Glycine max LOC100797187 (Cytosol aminopeptidase domain-containing protein)

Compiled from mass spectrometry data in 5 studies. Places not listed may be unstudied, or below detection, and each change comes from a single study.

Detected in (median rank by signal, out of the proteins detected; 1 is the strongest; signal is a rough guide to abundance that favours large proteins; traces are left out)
* root [#1100 of 5500 (1 study)]
* radicle [#980 of 3100 (1 study)]
* alternative protein food [#1300 of 4300 (1 study)]
* leaf [#1700 of 7200 (1 study)]
* seed [#1400 of 3500 (1 study)]